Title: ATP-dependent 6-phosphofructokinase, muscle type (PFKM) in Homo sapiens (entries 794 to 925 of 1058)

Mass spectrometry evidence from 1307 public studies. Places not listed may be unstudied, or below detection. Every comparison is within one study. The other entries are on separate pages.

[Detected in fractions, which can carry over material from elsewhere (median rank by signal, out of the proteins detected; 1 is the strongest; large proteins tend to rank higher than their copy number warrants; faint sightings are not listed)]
RPMI 8226 cells, cell surface [rank 520 of 2900 (2 studies, 500 to 530)]
aorta, anion exchange late peak [rank 410 of 1700 (1 study)]
BEL-1 cells, cell surface [rank 490 of 2300 (1 study)]
brain microvascular endothelial cells, culture medium [rank 420 of 1700 (1 study)]
Huh7 cells, cytoplasm [rank 790 of 5700 (1 study)]
aorta, heparin cation exchange peak [rank 470 of 1900 (1 study)]
aorta, whole extract [rank 490 of 2000 (1 study)]
frontal cortex, sarkosyl-insoluble fraction [rank 500 of 2100 (1 study)]
cerebral cortex, sarkosyl-insoluble fraction [rank 470 of 1800 (1 study)]
SHEP21N cells, membranes [rank 630 of 3200 (1 study)]
LAPC-4 cells, extracellular vesicles [rank 830 of 5600 (1 study)]
BV-173 cells, cell surface [rank 570 of 2500 (1 study)]
H1299 cells, nuclear inclusions [rank 660 of 3300 (1 study)]
retinal pigment epithelium, mitochondria-enriched fraction [rank 740 of 4100 (1 study)]
plasma cells, cell surface [rank 710 of 3500 (1 study)]
DOK cells, migrasomes [rank 580 of 2300 (1 study)]
IMR-90 cells, insoluble fraction [rank 1000 of 7300 (1 study)]
HEK293T cells, microsomes [rank 970 of 6400 (1 study)]
virions (Human betaherpesvirus 5 with Homo sapiens) [rank 640 of 2800 (1 study)]
RS4;11 cells, cell surface [rank 630 of 2600 (1 study)]
HCT116 cells, cytoplasm [rank 670 of 3000 (2 studies, 560 to 770)]
NB-EBC1 cells, plasma membrane [rank 880 of 5000 (1 study)]
MDA-MB-231 cells, sheddome supernatant [rank 590 of 2100 (1 study)]
Expi293F cells, extracellular vesicles [rank 690 of 2900 (1 study)]
engineered vascular tissue, ECM-enriched extract (guanidine) [rank 1200 of 7800 (1 study)]
LS1034 cells, culture medium [rank 990 of 5700 (1 study)]
LNCaP cells, extracellular vesicles [rank 820 of 3800 (1 study)]
SW480 cells, extracellular vesicles [rank 590 of 2000 (1 study)]
HEK293 cells, polysome fractions 9-10 [rank 720 of 2900 (1 study)]
iPSC-derived astrocytes, extracellular vesicles [rank 810 of 3600 (1 study)]
MM.1S cells, cell surface [rank 720 of 2900 (1 study)]
HCT116 cells, membranes [rank 660 of 2400 (1 study)]
iPSC-derived astrocytes, extracellular vesicles (Homo sapiens with JC polyomavirus) [rank 860 of 3600 (1 study)]
EBV B lymphoblastoid cells, cell surface [rank 740 of 2700 (1 study)]
HEK293 cells, soluble fraction [rank 940 of 4300 (1 study)]
KM12L4a cells, culture medium [rank 770 of 2700 (1 study)]
HEK293 cells, cytosol [rank 880 of 3500 (1 study)]
IMR-5 cells, plasma membrane [rank 1000 of 4500 (1 study)]
HEK293F cells, cytosol [rank 810 of 2900 (1 study)]
SK-N-BE(2)-C cells, plasma membrane [rank 1100 of 4900 (1 study)]
iPSC-derived cardiac fibroblast matrix, decellularized extracellular matrix [rank 1200 of 5700 (1 study)]
engineered vascular tissue, soluble extract [rank 1500 of 8100 (1 study)]
HEK293T cells, extracellular vesicles [rank 1000 of 4200 (1 study)]
A549 cells, late endosomes (Homo sapiens with Influenza A virus) [rank 1400 of 7200 (1 study)]
BEAS-2B cells, cytoplasm [rank 1100 of 3800 (1 study)]
HEK293F cells, cytoplasm [rank 1300 of 5700 (1 study)]
fibroblasts, organelles (Homo sapiens with Murine respirovirus) [rank 1400 of 6700 (1 study)]
neuroblastoma xenograft, plasma membrane [rank 1100 of 4300 (1 study)]
fibroblasts, organelles [rank 1500 of 6700 (1 study)]
NBL-S cells, plasma membrane [rank 1300 of 4800 (1 study)]
SH-SY5Y cells, plasma membrane [rank 1300 of 4600 (1 study)]
foreskin fibroblasts, cytoplasm [rank 1500 of 5900 (1 study)]
naive pluripotent stem cells, chromatin [rank 1600 of 5600 (1 study)]
A549 cells, early endosomes (Homo sapiens with Influenza A virus) [rank 2000 of 7400 (1 study)]

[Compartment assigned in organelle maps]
cytosol [HEK293 cells, iNeurons, A549 cells]
nucleus (UniProt gives cytoplasm) [CFBE41o- cells]

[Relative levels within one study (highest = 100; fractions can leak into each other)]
PC-3 cells 100, ABC-1 cells 5, RERF-LC-KJ cells 4
SK-BR-3 cells 100, LCC2 cells 82, HCC1569 cells 76, MCF7 cells 54, down to HCC70 cells 43
T47D cells 100, MDA-MB-157 cells 84, CAL-51 cells 78, HCC38 cells 74, down to BT-20 cells 34
SUM185PE cells 100, HCC1599 cells 68, HCC2157 cells 64, MDA-MB-453 cells 56, down to MDA-MB-468 cells 28
liver sinusoidal endothelial cells 100, hepatic stellate cells 64, Kupffer cells 1
RKO cells 100, HT-29 cells 46, induced pluripotent stem cells 43
BEL-1 cells cell surface 100, RS4;11 cells cell surface 76, KOPN-8 cells cell surface 67, EBV B lymphoblastoid cells cell surface 62, down to SEM cells cell surface 11
T47D cells 100, HCC1937 cells 89, MDA-MB-415 cells 77, MCF7 cells 63, down to BT-20 cells 4
RS4;11 cells 100, SET-2 cells 71, SD-1 cells 57, HEL92.1.7 cells 52, down to ME-1 cells 1
SK-MEL-1 cells 100, SK-MEL-3 cells 94, G-361 cells 85, SH-4 cells 70, down to RPMI-7951 cells 31
ALL-PO cells 100, 697 cells 92, NALL-1 cells 83, NALM-6 cells 80, down to MOLT-16 cells 20
TT cells 100, COR-L24 cells 54, KYSE-270 cells 21, SU.86.86 cells 7
embryonic stem cells 100, foreskin fibroblasts 49, 2102Ep cells 43
SK-N-AS cells 100, CAL-33 cells 72, HEK293T cells 56, Jurkat cells 27
PLC/PRF/5 cells 100, Huh7 cells 84, SNU-182 cells 72, HLF cells 61, down to HepG2 cells 5
LPS141 cells 100, SK-MEL-2 cells 14, SK-MEL-147 cells 13, NCI-H2030 cells 9, down to Jurkat cells 1
MM.1S cells extracellular vesicles 100, U266 cells extracellular vesicles 76, H929 cells extracellular vesicles 15
AsPC-1 cells 100, Panc 10.05 cells 83, MIA PaCa-2 cells 54, SW1990 cells 37, down to HPAC cells 24
RKO cells 100, LNCaP cells 48, U2OS cells 21, MCF7 cells 18, down to Jurkat cells 1
PLC/PRF/5 cells 100, Huh7 cells 85, SNU-182 cells 72, HLF cells 61, down to HepG2 cells 5
A2780 cells 100, IGROV1 cells 72, NIH:OVCAR-3 cells 66, OVSAHO cells 63, down to JHOC-5 cells 19
red blood cells 100, reticulocytes 66, bone marrow reticulocytes 45
fractions of neural stem cells: cytosol 100, whole 85, nucleus 22
MOLM-16 cells 100, K562 cells 65, NOMO-1 cells 24
MCF10A cells 100, MDA-MB-231 cells 42, BT-549 cells 28
fractions of aorta: anion exchange late peak 100, whole extract 82, anion exchange early peak 32
fractions of MDA-MB-231 cells: small extracellular vesicles 100, blebbisomes 86, motile vesicles 67, large extracellular vesicles 37

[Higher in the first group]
human acute myeloid leukaemia cells | TGS1 knockdown vs control shRNA | 1.5-fold (n=3)
primary B cells isolated from human peripheral blood and cultured | EBV infection (2 days) vs uninfected | 1.5-fold (n=3)
primary B cells isolated from human peripheral blood and cultured | EBV infection (4 days) vs uninfected | 1.9-fold (n=3)
primary B cells isolated from human peripheral blood and cultured | EBV infection (7 days) vs uninfected | 1.9-fold (n=3)
primary B cells isolated from human peripheral blood and cultured | EBV infection (14 days) vs uninfected | 2.1-fold (n=3)
primary B cells isolated from human peripheral blood and cultured | EBV infection (28 days) vs uninfected | 1.9-fold (n=3)
large extracellular vesicles isolated from blood plasma of healthy adults | 7 days storage vs immediate processing, citrate tube | 12-fold (n=3)
concentrated conditioned medium of human bone marrow-derived multipotent stromal cells cultured in serum-free medium | CHIR99021 plus IFN-gamma vs untreated | 1.5-fold (n=4)
human Calu-3 cells | SARS-CoV-2 infection (24 h) vs mock | 1.5-fold (n=3)
human cerebral organoids derived from stem cells | day 43 vs day 0 of differentiation | 1.4-fold (n=4)
human cerebral organoids derived from stem cells | day 70 vs day 0 of differentiation | 2-fold (n=4)
human cerebral organoids derived from stem cells | day 120 vs day 0 of differentiation | 2.2-fold (n=4)
10-week cortical organoids differentiated from human induced pluripotent stem cells vs human induced pluripotent stem cells (UCLiOO017-A-1 line) | cortical organoids (IDMA medium) vs undifferentiated iPSCs | 3.4-fold (n=3)
10-week cortical organoids differentiated from human induced pluripotent stem cells vs human induced pluripotent stem cells (UCLiOO017-A-1 line) | cortical organoids (BrainPhys medium) vs undifferentiated iPSCs | 3.3-fold (n=3)
conditioned medium of human H1299 leader subpopulation cells vs conditioned medium of human H1299 follower subpopulation cells | leader vs follower subpopulation | 1.7-fold (n=4)
human neural stem cells differentiated in culture for 14 days vs human neural stem cells in culture | 14 days of differentiation (PBS) vs undifferentiated | 1.9-fold (n=3)
human neocortex-derived neuroepithelial stem cell cultures | 60 days of differentiation vs undifferentiated stem cells | 1.6-fold (n=3)
human neocortex-derived neuroepithelial stem cell cultures | 90 days of differentiation vs undifferentiated stem cells | 2.1-fold (n=3)
human neocortex-derived neuroepithelial stem cell cultures | 120 days of differentiation vs undifferentiated stem cells | 2.1-fold (n=2)
adipocytes differentiated in culture from stromal vascular fraction cells of human subcutaneous adipose tissue | rosiglitazone vs solvent control | 1.5-fold (n=7)
embryoid bodies differentiated from human H9 embryonic stem cells vs human H9 embryonic stem cells | embryoid body differentiation vs undifferentiated stem cells | 1.4-fold (n=3)
laser-microdissected epithelial cells from human fallopian tube lesions and high-grade serous carcinoma | STIL vs FOXJ1-negative epithelium | 2.1-fold (n=8)
laser-microdissected epithelial cells from human fallopian tube lesions and high-grade serous carcinoma | invasive carcinoma vs FOXJ1-negative epithelium | 1.7-fold (n=6)
human HCC827 lung adenocarcinoma cells | gefitinib-resistant HCC827/GR vs parental HCC827 | 1.5-fold (n=3)
urea-soluble insoluble fraction of human HEK293 cells transfected with huntingtin exon 1 constructs | Httex1 72Q-GFP vs GFP alone | 4.2-fold (n=3)
human HEK293T cells | MG132 vs DMSO in cysteine-free medium | 1.7-fold (n=4)
hepatic progenitor cells (day 9 of differentiation) derived from human embryonic stem cells | HNF4A DNA-binding domain deletion vs wild type, at day 9 | 1.9-fold (n=4)
hepatic progenitor cells (day 9 of differentiation) derived from human embryonic stem cells | HNF4A SUMO consensus motif mutant (K365R, D367A) vs wild type, at day 9 | 1.6-fold (n=4)
immature hepatocytes (day 16 of differentiation) derived from human embryonic stem cells | HNF4A DNA-binding domain deletion vs wild type, at day 16 | 2-fold (n=4)
human embryonic stem cell-derived skeletal muscle myotubes (GENEA016 line) differentiated in culture | testosterone, follistatin and myokine cocktail combined vs untreated | 1.6-fold (n=3)
human hiPSC-derived Ngn2-induced neurons vs human hiPSCs | Ngn2-induced neurons (18 days) vs hiPSCs | 2.9-fold (n=2)
H9 human embryonic stem cells differentiating into induced neurons by NGN2 induction | day 4 vs day 0 of neuronal differentiation | 1.4-fold (n=2)
H9 human embryonic stem cells differentiating into induced neurons by NGN2 induction | day 6 vs day 0 of neuronal differentiation | 1.6-fold (n=2)
H9 human embryonic stem cells differentiating into induced neurons by NGN2 induction | day 8 vs day 0 of neuronal differentiation | 1.9-fold (n=2)
H9 human embryonic stem cells differentiating into induced neurons by NGN2 induction | day 10 vs day 0 of neuronal differentiation | 1.9-fold (n=2)
H9 human embryonic stem cells differentiating into induced neurons by NGN2 induction | day 12 vs day 0 of neuronal differentiation | 2.1-fold (n=2)
human iPSC-derived NGN2-induced glial-free excitatory neurons (igNeurons) differentiated from iPSCs | 9 days of differentiation vs undifferentiated iPSCs | 2.3-fold (n=3)
human iPSC-derived NGN2-induced glial-free excitatory neurons (igNeurons) differentiated from iPSCs | day 40 neurons vs undifferentiated iPSCs | 2.3-fold (n=3)
human iPSC-derived cells carrying doxycycline-inducible NGN2, cultured feeder-free | day 7 of neuronal induction vs undifferentiated iPSCs | 4.5-fold (n=3)
human iPSC-derived cells carrying doxycycline-inducible NGN2, cultured feeder-free | day 14 of neuronal induction vs undifferentiated iPSCs | 4.7-fold (n=3)
human iPSC-derived cardiomyocytes | day 60 vs day 5 of maturation, wild type | 7.8-fold (n=3)
human iPSC-derived cardiomyocytes | day 60 vs day 5 of maturation, cTnC D65A mutant | 2.4-fold (n=3)
human KOLF2.1J iPSCs differentiated into neurons in culture | day 7 of neuronal differentiation vs undifferentiated iPSCs | 2.6-fold (n=5)
human KOLF2.1J iPSCs differentiated into neurons in culture | day 10 of neuronal differentiation vs undifferentiated iPSCs | 3.2-fold (n=5)
human KOLF2.1J iPSCs differentiated into neurons in culture | day 14 of neuronal differentiation vs undifferentiated iPSCs | 3.2-fold (n=5)
human KOLF2.1J iPSCs differentiated into neurons in culture | day 21 of neuronal differentiation vs undifferentiated iPSCs | 3.7-fold (n=5)
human KOLF2.1J iPSCs differentiated into neurons in culture | day 28 of neuronal differentiation vs undifferentiated iPSCs | 4.3-fold (n=5)
adjacent non-tumour kidney tissue from patients with chromophobe renal cell carcinoma | chromophobe renal cell carcinoma tumour vs adjacent healthy kidney tissue | 4-fold (n=10)
immortalized human KM155C25 skeletal muscle satellite cells | differentiation day 4 (96 h) vs proliferating myoblasts (day -1) | 1.4-fold (n=3)